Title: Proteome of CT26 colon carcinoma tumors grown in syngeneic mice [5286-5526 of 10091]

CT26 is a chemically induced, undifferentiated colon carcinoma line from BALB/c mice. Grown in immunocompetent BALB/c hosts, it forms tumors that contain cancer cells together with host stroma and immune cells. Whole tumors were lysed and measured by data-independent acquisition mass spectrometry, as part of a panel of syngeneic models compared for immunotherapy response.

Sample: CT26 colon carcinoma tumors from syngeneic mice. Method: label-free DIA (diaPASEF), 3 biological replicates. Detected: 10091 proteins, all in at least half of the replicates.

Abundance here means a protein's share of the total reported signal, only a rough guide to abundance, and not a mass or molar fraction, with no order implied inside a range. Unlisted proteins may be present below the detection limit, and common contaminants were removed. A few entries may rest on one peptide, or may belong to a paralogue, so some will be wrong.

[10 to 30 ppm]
Protein ABHD1 (Abhd1) [Q9QZC8]; Disintegrin and metalloproteinase domain-containing protein 15 (Adam15) [O88839]; Adhesion G protein-coupled receptor E5 (Adgre5) [Q9Z0M6]; A-kinase anchor protein 10, mitochondrial (Akap10) [O88845]; Polyunsaturated fatty acid 5-lipoxygenase (Alox5) [P48999]; Ankyrin-3 (Ank3) [G5E8K5]; Ankyrin repeat and IBR domain-containing protein 1 (Ankib1) [Q6ZPS6]; Apolipoprotein D (Apod) [P51910]; Protein ARK2N (Ark2n) [Q8BH50]; Autophagy-related protein 2 homolog A (Atg2a) [Q6P4T0]; Cysteine protease ATG4B (Atg4b) [Q8BGE6]; Phospholipid-transporting ATPase IA (Atp8a1) [P70704]; Ataxin-2 (Atxn2) [O70305]; N-acetyllactosaminide beta-1,3-N-acetylglucosaminyltransferase 3 (B3gnt3) [Q5JCS9].
Bridge-like lipid transfer protein family member 2 (Bltp2) [Q5SYL3]; Bridge-like lipid transfer protein family member 3B (Bltp3b) [A2RSJ4]; C1GALT1-specific chaperone 1 (C1galt1c1) [Q9JMG2]; Guided entry of tail-anchored proteins factor CAMLG (Camlg) [P49070]; Capping protein, Arp2/3 and myosin-I linker protein 3 (Carmil3) [Q3UFQ8]; Peripheral plasma membrane protein CASK (Cask) [O70589]; Coiled-coil domain-containing protein 91 (Ccdc91) [Q9D8L5]; OX-2 membrane glycoprotein (Cd200) [O54901]; Mitochondrial tRNA methylthiotransferase CDK5RAP1 (Cdk5rap1) [Q8BTW8]; Cyclin-dependent kinase inhibitor 1B (Cdkn1b) [P46414]; Serine/threonine-protein kinase Chk2 (Chek2) [Q9Z265]; Choline kinase alpha (Chka) [O54804]; Charged multivesicular body protein 7 (Chmp7) [Q8R1T1]; Ciliated left-right organizer metallopeptidase (Cirop) [A0A286YEC0].
Claudin-6 (Cldn6) [Q9Z262]; Bis(monoacylglycero)phosphate synthase CLN5 (Cln5) [Q3UMW8]; CCR4-NOT transcription complex subunit 6-like (Cnot6l) [Q8VEG6]; Collagen alpha-1(XV) chain (Col15a1) [O35206]; Collagen alpha-1(V) chain (Col5a1) [O88207]; Cytochrome c oxidase subunit 7A2-like, mitochondrial (Cox7a2l) [Q61387]; Carboxypeptidase E (Cpe) [Q00493]; Carbamoyl-phosphate synthase [ammonia], mitochondrial (Cps1) [Q8C196]; Peroxisomal carnitine O-octanoyltransferase (Crot) [Q9DC50]; Cathepsin E (Ctse) [P70269]; Leukotriene-B4 omega-hydroxylase 3 (Cyp4f14) [Q9EP75]; ATP-dependent DNA helicase DDX11 (Ddx11) [Q6AXC6]; Disks large-associated protein 5 (Dlgap5) [Q8K4R9]; Deoxynucleotidyltransferase terminal-interacting protein 1 (Dnttip1) [Q99LB0].
Cytoplasmic dynein 2 light intermediate chain 1 (Dync2li1) [Q8K0T2]; Dynein light chain Tctex-type protein 2B (Dynlt2b) [Q9CQ66]; Transcription factor E2F4 (E2f4) [Q8R0K9]; Histone-lysine N-methyltransferase EHMT1 (Ehmt1) [Q5DW34]; Eukaryotic translation initiation factor 4B (Eif4b) [Q8BGD9]; EMILIN-2 (Emilin2) [Q8K482]; Echinoderm microtubule-associated protein-like 3 (Eml3) [Q8VC03]; General transcription and DNA repair factor IIH helicase subunit XPD (Ercc2) [O08811]; ERO1-like protein beta (Ero1b) [Q8R2E9]; Transcription factor ETV6 (Etv6) [P97360]; Exosome complex component RRP46 (Exosc5) [Q9CRA8]; Exostosin-like 3 (Extl3) [Q9WVL6]; Leucine repeat adapter protein 25 (Fam89b) [Q9QUI1]; F-box/LRR-repeat protein 15 (Fbxl15) [Q91W61].
Ferredoxin-2, mitochondrial (Fdx2) [Q9CPW2]; Tyrosine-protein kinase Fer (Fer) [P70451]; FGFR1 oncogene partner 2 homolog (Fgfr1op2) [Q9CRA9]; Folylpolyglutamate synthase, mitochondrial (Fpgs) [P48760]; Fucose-1-phosphate guanylyltransferase (Fpgt) [G5E8F4]; FERM domain-containing protein 4A (Frmd4a) [Q8BIE6]; Ferric-chelate reductase 1 (FRRS1) [Q8K385]; Protein furry homolog (Fry) [E9Q8I9]; GA-binding protein subunit beta-2 (Gabpb2) [P81069]; Polypeptide N-acetylgalactosaminyltransferase 4 (Galnt4) [O08832]; Intron Large complex component GCFC2 (Gcfc2) [Q8BKT3]; GH3 domain-containing protein (Ghdc) [Q99J23]; GEM-interacting protein (Gmip) [Q6PGG2]; Guanine nucleotide-binding protein G(o) subunit alpha (Gnao1) [P18872].
N-acetylglucosamine-1-phosphotransferase subunit gamma (Gnptg) [Q6S5C2]; Glycerol-3-phosphate acyltransferase 4 (Gpat4) [Q8K2C8]; Protein Aster-A (Gramd1a) [Q8VEF1]; G protein-coupled receptor kinase 6 (Grk6) [O70293]; Gasdermin-E (Gsdme) [Q9Z2D3]; Glutathione S-transferase P 2 (Gstp2) [P46425]; H-2 class I histocompatibility antigen, Q10 alpha chain (H2-Q10) [P01898]; HAUS augmin-like complex subunit 4 (Haus4) [Q8BFT2]; HAUS augmin-like complex subunit 8 (Haus8) [Q99L00]; Haloacid dehalogenase-like hydrolase domain-containing 5 (Hdhd5) [Q91WM2]; HIRA-interacting protein 3 (Hirip3) [Q8BLH7]; High mobility group protein 20A (Hmg20a) [Q9DC33]; BLOC-2 complex member HPS6 (Hps6) [Q8BLY7]; Heat shock 70 kDa protein 12B (Hspa12b) [Q9CZJ2].
Phosphatidylinositol 3,4,5-trisphosphate 5-phosphatase 2 (Inppl1) [Q6P549]; Integrator complex subunit 12 (Ints12) [Q9D168]; Integrin alpha-7 (Itga7) [Q61738]; Integrin beta-7 (Itgb7) [P26011]; JmjC domain-containing protein 8 (Jmjd8) [Q3TA59]; Lysine-specific demethylase 5A (Kdm5a) [Q3UXZ9]; Lysine-specific demethylase 5C (Kdm5c) [P41230]; KIF-binding protein (Kifbp) [Q6ZPU9]; Protein KRI1 homolog (Kri1) [Q8VDQ9]; L-lactate dehydrogenase B chain (Ldhb) [P16125]; LIM domain-containing protein 2 (Limd2) [Q8BGB5]; Hormone-sensitive lipase (Lipe) [P54310]; Leucine-rich melanocyte differentiation-associated protein (Lrmda) [Q9D9B4]; Latent-transforming growth factor beta-binding protein 3 (Ltbp3) [Q61810].
MAD2L1-binding protein (Mad2l1bp) [Q9DCX1]; Microtubule-associated protein 1A (Map1a) [Q9QYR6]; MAP/microtubule affinity-regulating kinase 3 (Mark3) [Q03141]; MAU2 chromatid cohesion factor homolog (Mau2) [Q9D2X5]; Acyl-coenzyme A thioesterase MBLAC2 (Mblac2) [Q8BL86]; Mediator of RNA polymerase II transcription subunit 10 (Med10) [Q9CXU0]; Myocyte-specific enhancer factor 2A (Mef2a) [Q60929]; Maternal embryonic leucine zipper kinase (Melk) [Q61846]; Ribosome assembly protein METTL17, mitochondrial (Mettl17) [Q3U2U7]; Methyltransferase-like 26 (Mettl26) [Q9DCS2]; Ubiquitin carboxyl-terminal hydrolase MINDY-3 (Mindy3) [Q9CV28]; Protein MIS12 homolog (Mis12) [Q9CY25]; DNA mismatch repair protein Mlh1 (Mlh1) [Q9JK91]; CDK-activating kinase assembly factor MAT1 (Mnat1) [P51949].
Small ribosomal subunit protein uS12m (Mrps12) [O35680]; Methionine synthase (Mtr) [A6H5Y3]; Major urinary protein 18 (Mup18/Mup6/Mup11) [A2BIM8]; Mevalonate kinase (Mvk) [Q9R008]; Mitotic-spindle organizing protein 2 (Mzt2) [Q9CQ25]; Nuclear distribution protein nudE homolog 1 (Nde1) [Q9CZA6]; Nucleoside diphosphate kinase 6 (Nme6) [O88425]; Nicotinamide/nicotinic acid mononucleotide adenylyltransferase 1 (Nmnat1) [Q9EPA7]; Nucleolar protein 12 (Nol12) [Q8BG17]; tRNA (cytosine(72)-C(5))-methyltransferase NSUN6 (Nsun6) [Q7TS68]; Cancer-related nucleoside-triphosphatase homolog (Ntpcr) [Q9CQA9]; Acyl-coenzyme A diphosphatase NUDT19 (Nudt19) [P11930]; Protein numb homolog (Numb) [Q9QZS3]; N-glycosylase/DNA lyase (Ogg1) [O08760].
Alpha-1-acid glycoprotein 2 (Orm2) [P07361]; Oxysterol-binding protein-related protein 1 (Osbpl1a) [Q91XL9]; Osteopetrosis-associated transmembrane protein 1 (Ostm1) [Q8BGT0]; OTU domain-containing protein 7B (Otud7b) [B2RUR8]; Ig kappa chain V-III region PC 2154 (P01674); Ig kappa chain V-VI region XRPC 44 (P01675); Ig kappa chain V-II region 17S29.1 (P03976); Protein PAT1 homolog 1 (Patl1) [Q3TC46]; p53 and DNA damage-regulated protein 1 (Pdrg1) [P59048]; All trans-polyprenyl-diphosphate synthase PDSS2 (Pdss2) [Q33DR3]; Histone lysine demethylase PHF8 (Phf8) [Q80TJ7]; Phosphorylase b kinase regulatory subunit beta (Phkb) [Q7TSH2]; PILR alpha-associated neural protein (Pianp) [Q6P1B3]; Cytoplasmic phosphatidylinositol transfer protein 1 (Pitpnc1) [Q8K4R4].
Pleckstrin homology domain-containing family A member 2 (Plekha2) [Q9ERS5]; Phospholipid transfer protein (Pltp) [P55065]; Polyamine-modulated factor 1 (Pmf1) [Q9CPV5]; DNA polymerase epsilon subunit 4 (Pole4) [Q9CQ36]; DNA-directed RNA polymerase III subunit RPC3 (Polr3c) [Q9D483]; DNA-directed RNA polymerase III subunit RPC5 (Polr3e) [Q9CZT4]; Liprin-alpha-3 (Ppfia3) [P60469]; 5'-AMP-activated protein kinase catalytic subunit alpha-2 (Prkaa2) [Q8BRK8]; Protein kinase C iota type (Prkci) [Q62074]; Proline-rich protein 11 (Prr11) [Q8BHE0]; Proteasome assembly chaperone 4 (Psmg4) [P0C7N9]; 6-pyruvoyl tetrahydrobiopterin synthase (Pts) [Q9R1Z7]; tRNA pseudouridine synthase Pus10 (Pus10) [Q9D3U0]; PX domain-containing protein kinase-like protein (Pxk) [Q8BX57].
Protein Njmu-R1 (Q9CYI0); Ras-related protein Rab-7L1 (Rab29) [Q91YQ1]; Ras-related protein Rab-2B (Rab2b) [P59279]; Ras-related protein Rab-4A (Rab4a) [P56371]; Ran-binding protein 10 (Ranbp10) [Q6VN19]; Ras GTPase-activating protein 4 (Rasa4) [Q6PFQ7]; RNA-binding protein 38 (Rbm38) [Q62176]; RNA-binding protein 7 (Rbm7) [Q9CQT2]; Proto-oncogene c-Rel (Rel) [P15307]; Raftlin (Rftn1) [Q6A0D4]; Ral guanine nucleotide dissociation stimulator-like 1 (Rgl1) [Q60695]; Regulator of G-protein signaling 10 (Rgs10) [Q9CQE5]; Rho-related GTP-binding protein RhoD (Rhod) [P97348]; Rapamycin-insensitive companion of mTOR (Rictor) [Q6QI06].
Required for meiotic nuclear division protein 1 homolog (Rmnd1) [Q8CI78]; Ribonuclease 4 (Rnase4) [Q9JJH1]; E3 ubiquitin-protein ligase RNF31 (Rnf31) [Q924T7]; Ribonuclease P protein subunit p14 (Rpp14) [Q9CQH8]; Lysine-specific demethylase 9 (Rsbn1) [Q80T69]; RING finger and SPRY domain-containing protein 1 (Rspry1) [Q8BVR6]; Sterile alpha motif domain-containing protein 9-like (Samd9l) [Q69Z37]; Succinate dehydrogenase assembly factor 3, mitochondrial (Sdhaf3) [Q8BQU3]; Selenoprotein M (Selenom) [Q8VHC3]; P-selectin (Selp) [Q01102]; Protein Z-dependent protease inhibitor (Serpina10) [Q8R121]; Histone-lysine N-methyltransferase SETD1A (Setd1a) [E9PYH6]; Vesicle transport protein SFT2C (Sft2d3) [Q9CSV6]; Delta-sarcoglycan (Sgcd) [P82347].
Sodium-dependent phosphate transporter 2 (Slc20a2) [Q80UP8]; Solute carrier family 25 member 36 (Slc25a36) [Q922G0]; Mitochondrial coenzyme A transporter SLC25A42 (Slc25a42) [Q8R0Y8]; High affinity copper uptake protein 1 (Slc31a1) [Q8K211]; Sodium-coupled neutral amino acid transporter 7 (Slc38a7) [Q8BWH0]; Y+L amino acid transporter 2 (Slc7a6) [Q8BGK6]; N-lysine methyltransferase SMYD2 (Smyd2) [Q8R5A0]; Synaptosomal-associated protein 47 (Snap47) [Q8R570]; Smad nuclear-interacting protein 1 (Snip1) [Q8BIZ6]; Suppressor of cytokine signaling 7 (Socs7) [Q8VHQ2]; Sterol regulatory element-binding protein 1 (Srebf1) [Q9WTN3]; Syntaxin-16 (Stx16) [Q8BVI5]; Transforming acidic coiled-coil-containing protein 2 (Tacc2) [Q9JJG0]; Transcription initiation factor TFIID subunit 2 (Taf2) [Q8C176].
TAF6-like RNA polymerase II p300/CBP-associated factor-associated factor 65 kDa subunit 6L (Taf6l) [Q8R2K4]; Transcription initiation factor TFIID subunit 7 (Taf7) [Q9R1C0]; Protein TASOR (Tasor) [Q69ZR9]; TBC1 domain family member 10B (Tbc1d10b) [Q8BHL3]; TBC1 domain family member 4 (Tbc1d4) [Q8BYJ6]; Transcription elongation factor A protein-like 8 (Tceal8) [Q9CZY2]; Transcription elongation factor A N-terminal and central domain-containing protein (Tceanc) [Q3US16]; Telomerase protein component 1 (Tep1) [P97499]; 52 kDa repressor of the inhibitor of the protein kinase (Thap12) [Q9CUX1]; Cytotoxic granule associated RNA binding protein TIA1 (Tia1) [P52912]; Metalloproteinase inhibitor 2 (Timp2) [P25785]; Tight junction-associated protein 1 (Tjap1) [Q9DCD5]; Thymidine kinase 2, mitochondrial (Tk2) [Q9R088]; Toll-like receptor 2 (Tlr2) [Q9QUN7].
Transmembrane protein 135 (Tmem135) [Q9CYV5]; TNFAIP3-interacting protein 1 (Tnip1) [Q9WUU8]; Thiopurine S-methyltransferase (Tpmt) [O55060]; Tubulin polymerization-promoting protein (Tppp) [Q7TQD2]; Tripartite motif-containing protein 3 (Trim3) [Q9R1R2]; Transient receptor potential cation channel subfamily V member 2 (Trpv2) [Q9WTR1]; tRNA-splicing endonuclease subunit Sen34 (Tsen34) [Q8BMZ5]; Thiosulfate sulfurtransferase/rhodanese-like domain-containing protein 3 (Tstd3) [Q9D0B5]; Dual specificity protein kinase TTK (Ttk) [P35761]; Thioredoxin domain-containing protein 15 (Txndc15) [Q6P6J9]; Thioredoxin-interacting protein (Txnip) [Q8BG60]; Ubiquitin-conjugating enzyme E2 Q1 (Ube2q1) [Q7TSS2]; Putative E3 ubiquitin-protein ligase UBR7 (Ubr7) [Q8BU04]; UBX domain-containing protein 6 (Ubxn6) [Q99PL6].
Ubiquitin-related modifier 1 (Urm1) [Q9D2P4]; Upstream stimulatory factor 1 (Usf1) [Q61069]; Upstream stimulatory factor 2 (Usf2) [Q64705]; Ubiquitin carboxyl-terminal hydrolase 16 (Usp16) [Q99LG0]; Ubiquitin carboxyl-terminal hydrolase 30 (Usp30) [Q3UN04]; Ubiquitin carboxyl-terminal hydrolase 46 (Usp46) [P62069]; U3 small nucleolar RNA-associated protein 14 homolog B (Utp14b) [Q6EJB6]; Vesicle-associated membrane protein 4 (Vamp4) [O70480]; WASH complex subunit 3 (Washc3) [Q9CR27]; WD repeat-containing protein 13 (Wdr13) [Q91V09]; WD repeat-containing protein 41 (Wdr41) [Q3UDP0]; WAS/WASL-interacting protein family member 1 (Wipf1) [Q8K1I7]; Protein WWC2 (Wwc2) [Q6NXJ0]; 3'-5' RNA helicase YTHDC2 (Ythdc2) [B2RR83].
Zinc finger BED domain-containing protein 6 (Zbed6) [D2EAC2]; Zinc finger CCCH domain-containing protein 4 (Zc3h4) [Q6ZPZ3]; Zinc finger protein 385A (Znf385a) [Q8VD12].